**Mus musculus Mesothelin (Msln) [Q61468]**

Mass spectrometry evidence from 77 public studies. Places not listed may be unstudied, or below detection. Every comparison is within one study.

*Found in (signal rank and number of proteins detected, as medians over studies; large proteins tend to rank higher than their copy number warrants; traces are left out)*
• ascites [rank 290 of 1500 (2 studies, 150 to 430)]
• iKras PDAC cells [rank 800 of 5100 (1 study)]
• blood plasma [rank 560 of 1400 (3 studies, 320 to 850)]
• MEF cells [rank 1100 of 5100 (1 study)]
• blood serum [rank 430 of 680 (2 studies, 310 to 540)]
• hepatoma cells [rank 1500 of 8600 (1 study)]
• pancreatic cancer cells [rank 1600 of 7100 (1 study)]
• cerebrospinal fluid [rank 870 of 1900 (4 studies, 620 to 1100)]
• lung fibroblasts [rank 1700 of 7100 (1 study)]
• KP-1 cells [rank 1400 of 3600 (1 study)]
• bronchoalveolar lavage fluid [rank 1000 of 1900 (2 studies, 610 to 1500)]
• saliva [rank 1300 of 2700 (1 study)]
• C2C12 myotubes [rank 1800 of 5300 (2 studies, 1300 to 2300)]
• pancreatic cancer organoids [rank 1800 of 5100 (1 study)]
• KPK cells [rank 1700 of 3700 (1 study)]
• gonadal adipose tissue [rank 2200 of 6400 (1 study)]
• epididymal white adipose tissue [rank 2600 of 6700 (2 studies, 1400 to 3800)]
• small cell lung cancer cells [rank 2600 of 5700 (1 study)]
• AML12 cells [rank 2700 of 5800 (2 studies, 2600 to 2700)]
• mIMCD3 cells [rank 2600 of 5400 (1 study)]
• sciatic nerve [rank 2900 of 6700 (4 studies, 2700 to 3300)]
• visceral adipose tissue [rank 3400 of 8700 (1 study)]
• diaphragm [rank 2800 of 6100 (1 study)]
• left atrium [rank 2800 of 5500 (1 study)]
• right atrium [rank 2900 of 5500 (1 study)]
• pericytes [rank 2800 of 5000 (1 study)]
• CLU177 cells [rank 2600 of 4100 (1 study)]
• ovary [rank 3700 of 7900 (1 study)]
• pancreatic islets [rank 4100 of 8400 (3 studies, 1300 to 5500)]
• podocytes [rank 3900 of 7400 (1 study)]
• lung [rank 3900 of 7000 (7 studies, 2600 to 5600)]
• NIH-3T3 cells [rank 3700 of 5700 (1 study)]
• LM3 cells [rank 3900 of 5800 (1 study)]
• thoracic aorta [rank 4900 of 7900 (1 study)]

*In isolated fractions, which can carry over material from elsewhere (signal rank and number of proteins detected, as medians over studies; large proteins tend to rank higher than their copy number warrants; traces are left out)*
• 8661 pancreatic cancer cells, culture medium [rank 13 of 2600 (1 study)]
• pancreatic cancer cells, cell surface [rank 8 of 590 (1 study)]
• prostate organoids, culture medium [rank 7 of 310 (1 study)]
• pancreatic cancer cells, culture medium [rank 22 of 2800 (1 study)]
• embryonic fibroblasts, cell surface [rank 34 of 570 (1 study)]
• embryonic fibroblasts, culture medium [rank 110 of 2300 (2 studies, 52 to 170)]
• brain endothelial cells, culture medium [rank 110 of 2000 (1 study)]
• 9091 pancreatic cancer cells, culture medium [rank 120 of 2700 (1 study)]
• C2C12 myotubes, culture medium [rank 120 of 1200 (1 study)]
• pancreatic cancer cell lines, culture medium [rank 140 of 650 (1 study)]
• blood serum, glycoprotein enrichment [rank 140 of 600 (1 study)]
• iKras PDAC cells, RNA-bound proteins (OOPS interface) [rank 570 of 2200 (1 study)]

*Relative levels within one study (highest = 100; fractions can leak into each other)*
• gonadal adipose tissue 100, lung 46, large intestine 25
• sciatic nerve 100
• fractions of 4T1 cells: motile vesicles 100, 2800 g pellet 86, small extracellular vesicles 79, large extracellular vesicles 40, down to blebbisomes 31

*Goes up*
• amniotic fluid of mouse fetuses; day 15 vs day 13: 4.2-fold (n=3)
• amniotic fluid of mouse fetuses; day 17 vs day 15: 3.9-fold (n=3)
• amniotic fluid of mouse fetuses; day 17 vs day 11: 210-fold (n=3)
• conditioned serum-free medium of differentiated C2C12 myotubes; insulin (10 nM, 6 h) vs untreated: 2.3-fold (n=5)
• Slc33a1 knockout KPK mouse lung cancer cells; Slc33a1 knockout with empty vector vs Slc33a1 cDNA add-back: 1.7-fold (n=3)
• quiescent primary lung fibroblasts from mice, grown to confluence in culture; 32 °C vs 37 °C, both in 350 mOsm/l medium: 2.1-fold (n=2)
• subcutaneous white adipose tissue of male C57BL/6J mice; cold (5 °C) vs thermoneutral (30 °C), 3 weeks: 1.6-fold (n=5)
• 24 h urine collections from adult LRP2(fl/fl);apoE-Cre mice; proximal tubule megalin deletion vs Cre-negative control, before cardiac arrest and CPR: 13-fold (n=2)

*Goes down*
• secreted proteins in concentrated culture supernatant of mouse 9091 pancreatic cancer cells; trametinib plus nintedanib (3 days) vs untreated: 1.9-fold (n=3)
• secreted proteins in concentrated culture supernatant of mouse 9091 pancreatic cancer cells; trametinib plus nintedanib (7 days) vs untreated: 2.2-fold (n=3)
• adipocyte-derived extracellular vesicles from epididymal white adipose tissue of male C57BL/6J mice, isolated by size-exclusion chromatography; obese vs lean mice, SEC-isolated AdEVs: 5.1-fold (n=4)
• immortalized mouse embryonic fibroblasts; Clpp knockout vs control, both with non-targeting siRNA: quantified only in control (n=3)
• immortalized mouse embryonic fibroblasts; Lonp1 siRNA knockdown (48 h) vs non-targeting siRNA: quantified only in control (n=3)
• immortalized mouse embryonic fibroblasts; Clpp knockout plus Lonp1 knockdown vs control: quantified only in control (n=3)
• epididymal visceral white adipose tissue of mice; 8 weeks high-fat diet vs 8 weeks regular chow: 4.1-fold (n=5)
• epididymal visceral white adipose tissue of mice; 4 weeks high-fat diet then 4 weeks chow vs 8 weeks regular chow: 3.3-fold (n=5)
• intestinal epithelial cells isolated from the colon of mice; wild-type Citrobacter rodentium infection vs uninfected: 1.4-fold (n=2)
• culture medium of mini-gut organoids grown from mouse Lgr5+ intestinal stem cells; differentiated enterocyte-like state (Wnt inhibition with IWP-2) vs crypt-like state (Wnt stimulation with CHIR99021): 21-fold (n=2)
• mouse kidney medullary (KM) cells; ethanol vs untreated, in wild-type cells: quantified only in WT untreated (n=3)
• conditioned medium of cultured pancreatic cancer cells derived from KPCP mouse tumors; BB94 vs DMSO: 2.1-fold (n=3)
• pancreatic islets of female mice; beta-cell Vps41 knockout vs floxed control: 11-fold (n=3)
• cultured NG2-positive pericytes from mouse skin; siRNA knockdown vs negative control siRNA: 2.7-fold (n=3)
• primary hepatocytes isolated from liver of adult male C57BL/6NTac mice and 2D-cultured vs liver of adult male C57BL/6NTac mice; 24 h 2D culture of primary hepatocytes vs whole liver: quantified only in Liver (n=8)
• tear fluid of C57BL/6 mice; female vs male, in aged mice: 3.2-fold (n=9)

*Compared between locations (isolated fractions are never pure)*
• extracellular vesicles from mouse 4T1 breast cancer cells; MoVes vs large EVs: 2.1-fold higher (n=3)
• heart tissue of mice; left atrium vs left ventricle: quantified only in left atrium (n=3)
• Mus musculus nuclear extract; lung vs liver, ZT7: quantified only in Lung ZT7 (n=3)
• heart tissue of mice; right atrium vs right ventricle: quantified only in right atrium (n=3)
• Mus musculus; epithelial cell-enriched fraction vs whole jejunum tissue: 2.6-fold lower (n=9)